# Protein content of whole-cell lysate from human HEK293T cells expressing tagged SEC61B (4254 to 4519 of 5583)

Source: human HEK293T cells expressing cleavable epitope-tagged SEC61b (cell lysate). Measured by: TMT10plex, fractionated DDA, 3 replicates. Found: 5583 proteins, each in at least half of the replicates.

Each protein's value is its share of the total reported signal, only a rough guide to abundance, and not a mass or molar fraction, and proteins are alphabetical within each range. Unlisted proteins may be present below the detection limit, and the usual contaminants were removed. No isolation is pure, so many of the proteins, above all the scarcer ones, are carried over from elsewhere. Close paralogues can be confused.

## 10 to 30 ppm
Gene,Protein,Known location
AACS,Acetoacetyl-CoA synthetase,cytoplasm and cytosol
ABCC1,Multidrug resistance-associated protein 1,cell membrane and basolateral cell membrane
ABHD16A,Phosphatidylserine lipase ABHD16A,membrane
ABRAXAS2,BRISC complex subunit Abraxas 2,cytoplasm and nucleus
ACAP2,"Arf-GAP with coiled-coil, ANK repeat and PH domain-containing protein 2",cell membrane and endosome membrane
ACSL1,Long-chain-fatty-acid--CoA ligase 1,mitochondrion and peroxisome
AGAP1,"Arf-GAP with GTPase, ANK repeat and PH domain-containing protein 1",cytoplasm
ALDH4A1,"Delta-1-pyrroline-5-carboxylate dehydrogenase, mitochondrial",mitochondrion
ALG2,"Alpha-1,3/1,6-mannosyltransferase ALG2",endoplasmic reticulum
ALMS1,Centrosome-associated protein ALMS1,cytoplasm and cytoskeleton
AMER1,APC membrane recruitment protein 1,cytoplasm and cell membrane
AMPH,Amphiphysin,cytoplasmic vesicle and secretory vesicle
ANKMY2,Ankyrin repeat and MYND domain-containing protein 2,cell projection and cilium
ANTXR1,Anthrax toxin receptor 1,cell membrane and cell projection
ARFGAP1,ADP-ribosylation factor GTPase-activating protein 1,cytoplasm and Golgi
ARFGAP3,ADP-ribosylation factor GTPase-activating protein 3,cytoplasm and Golgi
ARNT,Aryl hydrocarbon receptor nuclear translocator,nucleus
ASH1L,Histone-lysine N-methyltransferase ASH1L,nucleus and cell junction
ASH2L,Set1/Ash2 histone methyltransferase complex subunit ASH2,nucleus
ATG2B,Autophagy-related protein 2 homolog B,preautophagosomal structure membrane and lipid droplet
B4GALT1,"Beta-1,4-galactosyltransferase 1",Golgi and cell membrane
BACH1,Transcription regulator protein BACH1,nucleus
BBS7,BBSome complex member BBS7,cell projection and cilium membrane
BCAS3,BCAS3 microtubule associated cell migration factor,nucleus and cytoplasm
BCAT2,"Branched-chain-amino-acid aminotransferase, mitochondrial",mitochondrion
BLTP2,Bridge-like lipid transfer protein family member 2,cell membrane and endoplasmic reticulum
BLTP3B,Bridge-like lipid transfer protein family member 3B,cytoplasm and cytosol
BRD8,Bromodomain-containing protein 8,nucleus
BRI3BP,BRI3-binding protein,mitochondrion
BSDC1,BSD domain-containing protein 1,
BTN2A2,Butyrophilin subfamily 2 member A2,membrane
CABLES1,CDK5 and ABL1 enzyme substrate 1,nucleus and cytoplasm
CCDC102A,Coiled-coil domain-containing protein 102A,
CCDC136,Coiled-coil domain-containing protein 136,cytoplasmic vesicle and secretory vesicle
CCDC137,Coiled-coil domain-containing protein 137,chromosome
CCDC18,Coiled-coil domain-containing protein 18,cytoplasm and cytoskeleton
CDC16,Cell division cycle protein 16 homolog,cytoplasm and cytoskeleton
CDK5RAP1,Mitochondrial tRNA methylthiotransferase CDK5RAP1,mitochondrion
CDR2,Cerebellar degeneration-related protein 2,
CENPT,Centromere protein T,nucleus and chromosome
CEP192,Centrosomal protein of 192 kDa,cytoplasm and cytoskeleton
CFAP36,Cilia- and flagella-associated protein 36,nucleus and cytoplasm
CHRAC1,Chromatin accessibility complex protein 1,nucleus
CLCN7,H(+)/Cl(-) exchange transporter 7,lysosome
CNN2,Calponin-2,
CNNM2,Metal transporter CNNM2,cell membrane
CNOT10,CCR4-NOT transcription complex subunit 10,cytoplasm and nucleus
CNOT2,CCR4-NOT transcription complex subunit 2,cytoplasm and nucleus
COG6,Conserved oligomeric Golgi complex subunit 6,Golgi
CTDP1,RNA polymerase II subunit A C-terminal domain phosphatase,nucleus and cytoplasm
CTNNB1,Catenin beta-1,cytoplasm and nucleus
CTSA,Lysosomal protective protein,lysosome
CUEDC2,CUE domain-containing protein 2,cytoplasm and nucleus
CUTA,Protein CutA,
CYB5R4,Cytochrome b5 reductase 4,endoplasmic reticulum
CYBA,Cytochrome b-245 light chain,cell membrane
CYBC1,Cytochrome b-245 chaperone 1,endoplasmic reticulum
CYBRD1,Plasma membrane ascorbate-dependent reductase CYBRD1,cell membrane and apical cell membrane
DBR1,Lariat debranching enzyme,nucleus
DCAF5,DDB1- and CUL4-associated factor 5,
DCPS,m7GpppX diphosphatase,cytoplasm and nucleus
DESI2,Deubiquitinase DESI2,cytoplasm
DFFB,DNA fragmentation factor subunit beta,cytoplasm and nucleus
DIXDC1,Dixin,cell junction and focal adhesion
DLGAP4,Disks large-associated protein 4,membrane
DOCK5,Dedicator of cytokinesis protein 5,cytoplasm and cell membrane
DPH6,Diphthine--ammonia ligase,
DUSP11,RNA/RNP complex-1-interacting phosphatase,nucleus
EHHADH,Peroxisomal bifunctional enzyme,peroxisome
EI24,Etoposide-induced protein 2.4 homolog,nucleus and cytoplasm
ELF1,ETS-related transcription factor Elf-1,nucleus
ELP2,Elongator complex protein 2,cytoplasm and nucleus
ENGASE,Cytosolic endo-beta-N-acetylglucosaminidase,cytoplasm and cytosol
EPHA3,Ephrin type-A receptor 3,cell membrane and secreted
EPHB4,Ephrin type-B receptor 4,cell membrane
ERCC1,DNA excision repair protein ERCC-1,nucleus and cytoplasm
ERCC6,DNA excision repair protein ERCC-6,nucleus and chromosome
ESPL1,Separin,cytoplasm and nucleus
EXOC3,Exocyst complex component 3,cytoplasm and perinuclear region
EZH2,Histone-lysine N-methyltransferase EZH2,nucleus
FADS1,Acyl-CoA (8-3)-desaturase,endoplasmic reticulum and mitochondrion
FAM169A,Soluble lamin-associated protein of 75 kDa,nucleus
FAM171A1,Protein FAM171A1,cell membrane
FAM171B,Protein FAM171B,cytoplasmic granule and membrane
FAM83D,Protein FAM83D,cytoplasm and cytoskeleton
FAM8A1,Protein FAM8A1,membrane
FBXO45,F-box/SPRY domain-containing protein 1,secreted and postsynaptic cell membrane
FEM1A,Protein fem-1 homolog A,mitochondrion and cytoplasm
FEM1B,Protein fem-1 homolog B,cytoplasm and nucleus
FER,Tyrosine-protein kinase Fer,cytoplasm and cytoskeleton
FIBP,Acidic fibroblast growth factor intracellular-binding protein,nucleus and endomembrane system
FLRT3,Leucine-rich repeat transmembrane protein FLRT3,cell membrane and presynaptic cell membrane
FMNL3,Formin-like protein 3,cytoplasm and cell membrane
FSD1,Fibronectin type III and SPRY domain-containing protein 1,cytoplasm and cytoskeleton
FSTL1,Follistatin-related protein 1,secreted
GAA,Lysosomal alpha-glucosidase,lysosome
GGH,Gamma-glutamyl hydrolase,secreted and extracellular space
GINS1,DNA replication complex GINS protein PSF1,nucleus and chromosome
GNAZ,Guanine nucleotide-binding protein G(z) subunit alpha,membrane
GNE,Bifunctional UDP-N-acetylglucosamine 2-epimerase/N-acetylmannosamine kinase,cytoplasm and cytosol
GOSR2,Golgi SNAP receptor complex member 2,Golgi and endoplasmic reticulum
GPR107,Protein GPR107,cell membrane and Golgi
GPSM1,G-protein-signaling modulator 1,cytoplasm and cytosol
GRAMD1A,Protein Aster-A,endoplasmic reticulum and cell membrane
GREB1,Protein GREB1,membrane
GRPEL2,"GrpE protein homolog 2, mitochondrial",mitochondrion
GTPBP2,GTP-binding protein 2,
GTSE1,G2 and S phase-expressed protein 1,cytoplasm and cytoskeleton
HDDC2,5'-deoxynucleotidase HDDC2,
HECA,Headcase protein homolog,
HECTD3,E3 ubiquitin-protein ligase HECTD3,cytoplasm and perinuclear region
HMMR,Hyaluronan mediated motility receptor,cell surface and cytoplasm
HOMER3,Homer protein homolog 3,cytoplasm and postsynaptic density
HSD17B7,3-keto-steroid reductase/17-beta-hydroxysteroid dehydrogenase 7,endoplasmic reticulum
IKBKG,NF-kappa-B essential modulator,cytoplasm and nucleus
IL17RA,Interleukin-17 receptor A,cell membrane and secreted
IMPACT,Protein IMPACT,cytoplasm
ING1,Inhibitor of growth protein 1,nucleus
INTS14,Integrator complex subunit 14,nucleus
INTS8,Integrator complex subunit 8,nucleus and chromosome
ISCA2,"Iron-sulfur cluster assembly 2 homolog, mitochondrial",mitochondrion
JADE3,Protein Jade-3,
KCTD10,BTB/POZ domain-containing adapter for CUL3-mediated RhoA degradation protein 3,nucleus
KDM4B,Lysine-specific demethylase 4B,nucleus
KDM5B,Lysine-specific demethylase 5B,nucleus
KIF22,Kinesin-like protein KIF22,nucleus and cytoplasm
KLHL7,Kelch-like protein 7,nucleus and cytoplasm
KNTC1,Kinetochore-associated protein 1,cytoplasm and nucleus
LAMTOR5,Ragulator complex protein LAMTOR5,lysosome and cytoplasm
LANCL1,Glutathione S-transferase LANCL1,cytoplasm and cell membrane
LLGL2,LLGL scribble cell polarity complex component 2,cytoplasm
LPP,Lipoma-preferred partner,nucleus and cytoplasm
LRP6,Low-density lipoprotein receptor-related protein 6,cell membrane and endoplasmic reticulum
LTN1,E3 ubiquitin-protein ligase listerin,cytoplasm and cytosol
LYSMD4,LysM and putative peptidoglycan-binding domain-containing protein 4,membrane
MAP2K6,Dual specificity mitogen-activated protein kinase kinase 6,nucleus and cytoplasm
MAP9,Microtubule-associated protein 9,cytoplasm and cytoskeleton
MECP2,Methyl-CpG-binding protein 2,nucleus
MED8,Mediator of RNA polymerase II transcription subunit 8,nucleus
MELK,Maternal embryonic leucine zipper kinase,cell membrane
METTL15,12S rRNA N(4)-cytidine methyltransferase METTL15,mitochondrion
METTL9,Protein-L-histidine N-pros-methyltransferase,endoplasmic reticulum and mitochondrion
MICALL1,MICAL-like protein 1,recycling endosome membrane and late endosome membrane
MIS18BP1,Mis18-binding protein 1,nucleus and chromosome
MPHOSPH8,M-phase phosphoprotein 8,nucleus and chromosome
MPP7,MAGUK p55 subfamily member 7,membrane and lateral cell membrane
MRPL13,Large ribosomal subunit protein uL13m,mitochondrion
MRPL30,Large ribosomal subunit protein uL30m,mitochondrion
MRS2,"Magnesium transporter MRS2 homolog, mitochondrial",mitochondrion
MRTFB,Myocardin-related transcription factor B,nucleus
MTFP1,Mitochondrial fission process protein 1,mitochondrion
MTMR4,"Phosphatidylinositol-3,5-bisphosphate 3-phosphatase MTMR4",early endosome membrane and recycling endosome membrane
MYEF2,Myelin expression factor 2,nucleus
N4BP1,NEDD4-binding protein 1,cytoplasm and cytosol
NAA30,N-alpha-acetyltransferase 30,cytoplasm and nucleus
NDEL1,Nuclear distribution protein nudE-like 1,cytoplasm and cytoskeleton
NEDD4L,E3 ubiquitin-protein ligase NEDD4-like,cytoplasm and Golgi
NFIA,Nuclear factor 1 A-type,nucleus
NHERF2,Na(+)/H(+) exchange regulatory cofactor NHE-RF2,endomembrane system and nucleus
NME7,Nucleoside diphosphate kinase homolog 7,cytoplasm and cytoskeleton
NRDE2,Nuclear exosome regulator NRDE2,nucleus and nucleolus
NUDT2,Bis(5'-nucleosyl)-tetraphosphatase [asymmetrical],
NUFIP1,FMR1-interacting protein NUFIP1,nucleus
NXN,Nucleoredoxin,cytoplasm and cytosol
OS9,Protein OS-9,endoplasmic reticulum
OSGEPL1,"tRNA N6-adenosine threonylcarbamoyltransferase, mitochondrial",mitochondrion
OTUD6B,Deubiquitinase OTUD6B,
PALM2AKAP2,PALM2 and AKAP2 fusion,
PAM16,Mitochondrial import inner membrane translocase subunit TIM16,mitochondrion
PDLIM7,PDZ and LIM domain protein 7,cytoplasm and cytoskeleton
PHF8,Histone lysine demethylase PHF8,nucleus and nucleolus
PHKA1,"Phosphorylase b kinase regulatory subunit alpha, skeletal muscle isoform",cell membrane
PHLDB2,Pleckstrin homology-like domain family B member 2,cytoplasm and cell cortex
PI4K2B,Phosphatidylinositol 4-kinase type 2-beta,cytoplasm and cytosol
PKP4,Plakophilin-4,cell junction and desmosome
PLIN2,Perilipin-2,membrane and lipid droplet
PPP2R5C,Serine/threonine-protein phosphatase 2A 56 kDa regulatory subunit gamma isoform,nucleus and chromosome
PPP3CC,Serine/threonine-protein phosphatase 2B catalytic subunit gamma isoform,mitochondrion
PRCP,Lysosomal Pro-X carboxypeptidase,lysosome
PRKCI,Protein kinase C iota type,cytoplasm and membrane
PRMT6,Protein arginine N-methyltransferase 6,nucleus
PRR12,Proline-rich protein 12,nucleus and postsynaptic density
PTGR2,Prostaglandin reductase 2,cytoplasm
PTPRG,Receptor-type tyrosine-protein phosphatase gamma,membrane
QTRT1,Queuine tRNA-ribosyltransferase catalytic subunit 1,cytoplasm and mitochondrion
RAB23,Ras-related protein Rab-23,cell membrane and cytoplasm
RASSF1,Ras association domain-containing protein 1,cytoplasm and cytoskeleton
RBBP9,Serine hydrolase RBBP9,
RBM41,RNA-binding protein 41,
REEP2,Receptor expression-enhancing protein 2,membrane
RETREG3,Reticulophagy regulator 3,endoplasmic reticulum
RGS19,Regulator of G-protein signaling 19,membrane
RRP36,Ribosomal RNA processing protein 36 homolog,nucleus and nucleolus
RXRB,Retinoic acid receptor RXR-beta,nucleus and cytoplasm
SCAMP4,Secretory carrier-associated membrane protein 4,membrane
SCCPDH,Saccharopine dehydrogenase-like oxidoreductase,
SCPEP1,Retinoid-inducible serine carboxypeptidase,secreted
SEMA3E,Semaphorin-3E,secreted
SENP2,Sentrin-specific protease 2,nucleus and nuclear pore complex
SEPTIN10,Septin-10,cytoplasm and cytoskeleton
SETD1A,Histone-lysine N-methyltransferase SETD1A,nucleus and chromosome
SGO2,Shugoshin 2,nucleus and chromosome
SHC1,SHC-transforming protein 1,cytoplasm and cell junction
SIK3,Serine/threonine-protein kinase SIK3,cytoplasm
SLAIN2,SLAIN motif-containing protein 2,cytoplasm and cytoskeleton
SLC16A2,Monocarboxylate transporter 8,cell membrane and apical cell membrane
SLC5A6,Sodium-dependent multivitamin transporter,cell membrane and apical cell membrane
SLC6A8,Sodium- and chloride-dependent creatine transporter 1,cell membrane and apical cell membrane
SLC7A2,Cationic amino acid transporter 2,cell membrane
SLC7A6,Y+L amino acid transporter 2,cell membrane
SMG7,Nonsense-mediated mRNA decay factor SMG7,cytoplasm and nucleus
SMPDL3B,Acid sphingomyelinase-like phosphodiesterase 3b,secreted and cell membrane
SNRK,SNF-related serine/threonine-protein kinase,nucleus
SNRPD1,Small nuclear ribonucleoprotein Sm D1,cytoplasm and cytosol
SNX18,Sorting nexin-18,endomembrane system and endosome membrane
SNX29,Sorting nexin-29,
SOWAHC,Ankyrin repeat domain-containing protein SOWAHC,
SPC24,Kinetochore protein Spc24,nucleus and chromosome
STARD7,"StAR-related lipid transfer protein 7, mitochondrial",mitochondrion
STOM,Stomatin,cell membrane and cytoplasm
SYNJ1,Synaptojanin-1,cytoplasm and perinuclear region
SYVN1,E3 ubiquitin-protein ligase synoviolin,endoplasmic reticulum
TAF1C,TATA box-binding protein-associated factor RNA polymerase I subunit C,nucleus and nucleolus
TAF5,Transcription initiation factor TFIID subunit 5,nucleus
TANGO6,Transport and Golgi organization protein 6 homolog,membrane
TBP,TATA-box-binding protein,nucleus
TGS1,Trimethylguanosine synthase,cytoplasm and nucleus
TIA1,Cytotoxic granule associated RNA binding protein TIA1,nucleus and cytoplasm
TIGD1,Tigger transposable element-derived protein 1,nucleus
TKFC,Triokinase/FMN cyclase,
TMCC1,Transmembrane and coiled-coil domains protein 1,endoplasmic reticulum
TMEM115,Transmembrane protein 115,Golgi
TMEM237,Transmembrane protein 237,membrane and cell projection
TMEM38B,Trimeric intracellular cation channel type B,endoplasmic reticulum
TMEM41B,Transmembrane protein 41B,endoplasmic reticulum and endomembrane system
TMOD1,Tropomodulin-1,cytoplasm and cytoskeleton
TMTC2,Protein O-mannosyl-transferase TMTC2,membrane and endoplasmic reticulum
TONSL,Tonsoku-like protein,nucleus and chromosome
TRIM32,E3 ubiquitin-protein ligase TRIM32,cytoplasm and mitochondrion
TRIM65,E3 ubiquitin-protein ligase TRIM65,cytoplasm
TSPAN10,Tetraspanin-10,cell membrane
TSSC4,U5 small nuclear ribonucleoprotein TSSC4,nucleus and cytoplasm
TTC21B,Tetratricopeptide repeat protein 21B,cytoplasm and cytoskeleton
TXN2,"Thioredoxin, mitochondrial",mitochondrion
TYK2,Non-receptor tyrosine-protein kinase TYK2,
UBE2H,Ubiquitin-conjugating enzyme E2 H,
UBE2R2,Ubiquitin-conjugating enzyme E2 R2,
UBE2Z,Ubiquitin-conjugating enzyme E2 Z,cytoplasm and nucleus
USP28,Ubiquitin carboxyl-terminal hydrolase 28,nucleus and nucleoplasm
USP4,Ubiquitin carboxyl-terminal hydrolase 4,cytoplasm and nucleus
USP48,Ubiquitin carboxyl-terminal hydrolase 48,cytoplasm and nucleus
UTP25,U3 small nucleolar RNA-associated protein 25 homolog,nucleus and nucleolus
VANGL2,Vang-like protein 2,cell membrane
VPS18,Vacuolar protein sorting-associated protein 18 homolog,late endosome membrane and lysosome
VPS39,Vam6/Vps39-like protein,cytoplasm and lysosome
WDR13,WD repeat-containing protein 13,nucleus
WDR83,WD repeat domain-containing protein 83,cytoplasm and lysosome
WIZ,Protein Wiz,nucleus
YJU2B,Probable splicing factor YJU2B,nucleus
ZBTB33,Transcriptional regulator Kaiso,nucleus and cytoplasm
ZC3H7B,Zinc finger CCCH domain-containing protein 7B,nucleus
ZEB1,Zinc finger E-box-binding homeobox 1,nucleus
ZKSCAN8,Zinc finger protein with KRAB and SCAN domains 8,nucleus
ZNF292,Zinc finger protein 292,nucleus
ZNF337,Zinc finger protein 337,nucleus
ZNHIT3,Zinc finger HIT domain-containing protein 3,cytoplasm and nucleus